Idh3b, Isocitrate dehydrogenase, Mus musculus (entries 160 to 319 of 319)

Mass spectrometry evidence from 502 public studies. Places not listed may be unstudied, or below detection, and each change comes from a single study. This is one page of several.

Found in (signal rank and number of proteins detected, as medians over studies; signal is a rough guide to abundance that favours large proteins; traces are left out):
mini-oocytes [rank 1100 of 6000 (1 study)]
retinal progenitor cells [rank 950 of 4700 (1 study)]
aortic arch [rank 570 of 1700 (1 study)]
glomerulus [rank 1000 of 5300 (2 studies, 330 to 1700)]
back skin dermis [rank 600 of 1900 (1 study)]
dorsal root ganglion macrophages [rank 600 of 1900 (1 study)]
Hoxb8-derived neutrophils [rank 880 of 3900 (1 study)]
ileum [rank 570 of 1600 (3 studies, 560 to 580)]
immortalized macrophages [rank 650 of 1900 (1 study)]
lung tumor-derived cells [rank 630 of 1800 (1 study)]
naive CD8+ T cells [rank 1000 of 4700 (2 studies, 750 to 1300)]
embryonic cerebral cortex [rank 1200 of 6200 (2 studies, 1100 to 1200)]
testis [rank 1100 of 5100 (6 studies, 250 to 1700)]
bone marrow-derived macrophages [rank 1000 of 4800 (6 studies, 550 to 1400)]
spleen [rank 1300 of 7500 (5 studies, 1100 to 1500)]
hematopoietic stem cells [rank 530 of 1200 (1 study)]
head [rank 1200 of 5800 (1 study)]
CT26 cells [rank 710 of 2100 (1 study)]
forepaw [rank 910 of 3500 (1 study)]
neural stem cells [rank 760 of 2400 (2 studies, 140 to 1400)]
liver [rank 1100 of 4800 (46 studies, middle half 870 to 1300)]
skin fibroblasts [rank 1100 of 5400 (1 study)]
AML cells [rank 1200 of 5600 (1 study)]
anterior presomitic mesoderm [rank 1400 of 7500 (1 study)]
peritoneal mast cells [rank 1100 of 4700 (1 study)]
alveolar type 2 cells [rank 970 of 3700 (1 study)]
posterior presomitic mesoderm [rank 1400 of 7400 (1 study)]
cortical projection neurons [rank 600 of 1400 (1 study)]
somites [rank 1400 of 7500 (1 study)]
forearm bone [rank 1300 of 6400 (1 study)]
T cells [rank 1200 of 5100 (2 studies)]
skin [rank 890 of 2700 (3 studies, 600 to 930)]
liver sinusoidal endothelial cells [rank 1400 of 6500 (1 study)]
kidney cortex [rank 740 of 1800 (1 study)]
CGR8 cells [rank 1400 of 6000 (1 study)]
calvaria [rank 1200 of 4600 (1 study)]
naive CD4+ T cells [rank 990 of 3100 (1 study)]
skeletal muscle endothelial cells [rank 520 of 810 (1 study)]
pancreatic cancer cells [rank 1600 of 7100 (1 study)]
morula [rank 1100 of 3300 (1 study)]
3T3-L1 adipocytes [rank 1000 of 3000 (1 study)]
podocytes [rank 1400 of 5500 (2 studies, 670 to 2200)]
femur [rank 1500 of 6200 (1 study)]
spleen T cells [rank 1100 of 3300 (1 study)]
blood basophils [rank 1300 of 3700 (1 study)]
gonadal white adipose tissue [rank 690 of 1000 (1 study)]
ML-1 cells [rank 1800 of 7000 (1 study)]
bone marrow inflammatory monocytes [rank 1800 of 6700 (1 study)]
ileum (Mus musculus with Schistosoma mansoni) [rank 740 of 1100 (1 study)]
abscess interface (Mus musculus with Staphylococcus aureus) [rank 1100 of 2200 (1 study)]
pancreatic epithelial cells [rank 1700 of 5400 (1 study)]
bone marrow-derived macrophages (Mus musculus with Mycobacterium avium) [rank 1100 of 2100 (1 study)]
lung neutrophils [rank 1500 of 4000 (2 studies, 990 to 2100)]
neural progenitor cells [rank 2000 of 6300 (1 study)]
bone marrow neutrophils [rank 1600 of 3800 (2 studies, 1500 to 1800)]
nucleus pulposus [rank 1800 of 4300 (1 study)]
MH22a cells [rank 2200 of 6300 (1 study)]
mast cells [rank 2300 of 6600 (1 study)]
Hepa 1-6 cells [rank 2000 of 4500 (1 study)]
tail tendon [rank 1500 of 2300 (1 study)]
liver endothelial cells [rank 2100 of 4100 (1 study)]
neocortex [rank 3100 of 5100 (1 study)]

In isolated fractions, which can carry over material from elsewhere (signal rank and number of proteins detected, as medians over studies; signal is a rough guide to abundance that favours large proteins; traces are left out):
brown adipocytes, mitochondria [rank 43 of 3200 (1 study)]
brown adipose tissue, mitochondria [rank 32 of 1300 (4 studies, 17 to 49)]
skeletal muscle, mitochondria [rank 26 of 680 (2 studies, 19 to 32)]
cerebral cortex, synaptosomes [rank 120 of 8100 (1 study)]
brain, mitochondria [rank 69 of 2400 (3 studies, 53 to 70)]
brain, synaptoneurosomes [rank 96 of 4300 (1 study)]
heart left ventricle, soluble fraction [rank 110 of 3800 (1 study)]
gastrocnemius muscle, soluble fraction [rank 120 of 4300 (1 study)]
hippocampus, P2 membrane fraction [rank 110 of 2900 (1 study)]
cortical neuron soma, soma [rank 160 of 5800 (1 study)]
kidney, nuclear extract [rank 180 of 7200 (1 study)]
cerebral cortex, synaptoneurosomes [rank 200 of 8600 (1 study)]
hippocampus, autophagic vesicles [rank 92 of 1800 (1 study)]
striatum, synaptosomes [rank 200 of 7800 (1 study)]
inferior colliculus, synaptosome-enriched P2 fraction [rank 160 of 4700 (1 study)]
hippocampus, synaptosomes [rank 160 of 3100 (3 studies, 110 to 300)]
cerebellar neurons, axons [rank 100 of 1100 (1 study)]
heart, membranes [rank 160 of 2700 (1 study)]
kidney tubular epithelial cells, mitochondria [rank 120 of 1400 (1 study)]
kidney, mitochondria [rank 130 of 1600 (1 study)]
heart, mitochondria [rank 110 of 1200 (8 studies, middle half 76 to 160)]
skeletal muscle, soluble fraction [rank 180 of 3100 (1 study)]
forebrain, integral membranes [rank 150 of 1900 (1 study)]
hepatic stellate cells, membranes [rank 220 of 3900 (1 study)]
skeletal muscle, integral membranes [rank 120 of 1100 (1 study)]
cortical neuron neurites, neurites [rank 260 of 4500 (1 study)]
mesothelial cells, membranes [rank 300 of 6000 (1 study)]
small intestinal epithelial cells, membranes [rank 320 of 6400 (1 study)]
heart, integral membranes [rank 140 of 1100 (1 study)]
kidney, extracted fraction [rank 220 of 2300 (1 study)]
brain and spinal cord, myelin [rank 320 of 4400 (1 study)]
brain, myelin [rank 180 of 1300 (2 studies, 160 to 200)]
hippocampus, cytosol [rank 460 of 7800 (1 study)]
retina, membranes [rank 180 of 1100 (1 study)]
cerebral cortex, synaptic membranes [rank 190 of 1100 (1 study)]
skeletal muscle, insoluble fraction [rank 240 of 1800 (1 study)]
cerebral cortex, cytosol [rank 530 of 8200 (1 study)]
cortical neurons, axons [rank 220 of 1100 (1 study)]
embryonic fibroblasts, membranes [rank 410 of 3700 (1 study)]
spinal cord, insoluble fraction [rank 420 of 3800 (1 study)]
lung, nuclear extract [rank 600 of 7400 (1 study)]
brain microvessels, microvascular fragments [rank 700 of 9100 (1 study)]
brain, nucleus [rank 460 of 3100 (1 study)]
liver, mitochondria [rank 400 of 1800 (4 studies, 270 to 600)]
liver, nuclear extract [rank 790 of 6500 (1 study)]
brain, extracellular vesicles [rank 460 of 2100 (1 study)]
frontal cortex, synaptosomes [rank 550 of 3000 (1 study)]
primary hepatocytes, insoluble fraction [rank 480 of 2200 (1 study)]
cortical neurons, membranes [rank 500 of 2100 (1 study)]
pancreas, soluble fraction [rank 720 of 4000 (1 study)]
C2C12 cells, cytoplasm [rank 950 of 6900 (1 study)]
gonadal white adipocytes, culture medium [rank 960 of 6900 (1 study)]
primary myoblasts, cytoplasm [rank 740 of 3800 (1 study)]
hepatic stellate cells, cytosol [rank 850 of 3100 (1 study)]
embryonic stem cells, nuclear extract [rank 1100 of 3800 (1 study)]
pluripotent stem cells, chromatin [rank 1700 of 5600 (1 study)]
embryonic stem cells, nucleus [rank 1900 of 6700 (1 study)]

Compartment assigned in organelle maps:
mitochondrion [cortical neurons, primary neurons, kidney, liver, tibialis anterior muscle, RAW264.7 cells]

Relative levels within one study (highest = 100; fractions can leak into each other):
right ventricle 100, left ventricle 99, right atrium 40, left atrium 39
BV-2 cells 100, cultured microglia 34, microglia 28
brain 100, kidney 65, liver 31
heart 100, skeletal muscle 67, brain 43, kidney 19, down to liver 3

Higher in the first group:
Candida albicans infection (5 days) vs PBS injection, in flow-sorted bone marrow neutrophils of adult mice: 2x (n=3)
4 weeks vs 1 week of age, in brain of C57BL/6J mice: 3.7x (n=9)
12 weeks high-fat diet vs chow diet, in wild type, in brown adipose tissue of mice: 2x (n=4)
CYLD-deficient vs wild-type, day 3 of reprogramming, in mouse embryonic fibroblasts and early iPSC colonies during reprogramming with Yamanaka factors: 1.9x (n=3)
CYLD-deficient vs wild-type, day 4 of reprogramming, in mouse embryonic fibroblasts and early iPSC colonies during reprogramming with Yamanaka factors: 1.6x (n=3)
Ssbp1 knockout vs control, in ultrapure mitochondria isolated from hearts of 17-week-old mice: 1.7x (n=5)
4 weeks vs 1 week of age, in kidney of C57BL/6J mice: 3.4x (n=10)
IMT vs vehicle, both on a high-fat diet, in liver tissue of adult male C57BL/6N mice on a high-fat diet: 1.6x (n=3)
4 weeks vs 1 week of age, in liver of C57BL/6J mice: 1.6x (n=10)
Mfn2 knockout vs control, at 8 weeks, in YFP-high sorted Purkinje neurons of mice: 1.5x (n=3)
5% protein vs 20% protein diet, both high-carbohydrate, wild type, in white adipose tissue of mice: 2.9x (n=4)

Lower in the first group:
Lactobacillus reuteri lysate vs untreated, day 8 of differentiation, in 3T3-L1 adipocytes differentiated in culture: 2.4x (n=4)
activated vs naive, in primary B cells from mouse lymph nodes: 1.9x (n=3)
Usp30 knockout vs wild type, IL-2 maintained, in in vitro activated cytotoxic T lymphocytes from mouse, maintained in IL-2: 2.4x (n=4)
Usp30 knockout vs wild type, both restimulated with anti-CD3 for 4.5 h plus cycloheximide, in in vitro activated cytotoxic T lymphocytes from mouse, maintained in IL-2: 2.6x (n=4)
120 h vs 0 h, in mouse embryonic stem cell-derived gastruloids: 1.6x (n=3)
wild-type Citrobacter rodentium infection vs uninfected, in intestinal epithelial cells isolated from the colon of mice: 1.4x (n=2)
unilateral ureteral obstruction vs sham operation, in kidney of adult mice: 3.3x (n=5)
4F mini-oocytes (day 21) vs in vivo fully grown oocytes, in oocyte-like cells (mini-oocytes) induced in culture from mouse embryonic stem cells vs fully grown oocytes collected from ovaries of mice: 1.8x (n=3)
postnatal day 5 vs day 2, in oocytes isolated from mouse ovaries: 1.6x (n=6)
smooth muscle-specific LRP1 knockout vs wild type, in superior mesenteric artery of 14-week-old mice: 1.8x (n=4)

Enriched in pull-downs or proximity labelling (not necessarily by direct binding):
Twinkle-APEX2 vs empty vector, in APEX2 proximity-labelling streptavidin pull-downs from mouse C2C12 myoblasts: 21x (n=3)
Twinkle-K320E-APEX2 vs empty vector, in APEX2 proximity-labelling streptavidin pull-downs from mouse C2C12 myoblasts: 23x (n=3)

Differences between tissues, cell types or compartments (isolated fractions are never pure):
MDVs vs parental mitochondria, PINK1 wild-type, in Mus musculus brain: 2.9x lower (n=3)
MDVs vs parental mitochondria, PINK1 knockout, in Mus musculus brain: 2.5x lower (n=3)
pericentric heterochromatin vs whole nuclei, brain, in Mus musculus brain: 140x lower (n=3)
brain capillary fraction vs whole brain lysate, in Mus musculus: 1.7x lower (n=4)
isolated brain endothelial cells vs full brain tissue, in Mus musculus: 2.3x lower (n=4)
kidney vs brain, in Mus musculus: 1.6x lower (n=2)
kidney vs liver, ZT4, in Mus musculus nuclear extract: 4.8x higher (n=3)
kidney vs liver, ZT7, in Mus musculus nuclear extract: 3.2x higher (n=3)
kidney vs liver, ZT10, in Mus musculus nuclear extract: 4.1x higher (n=3)
left atrium vs left ventricle, in heart tissue of mice: 2.5x lower (n=3)
lobule layer 8 vs lobule layer 1, in hepatocytes sorted by CD73 and E-cadherin from mouse liver: 1.7x lower (n=5)
liver vs brain, in Mus musculus: 3.2x lower (n=2)
right atrium vs right ventricle, in heart tissue of mice: 2.5x lower (n=3)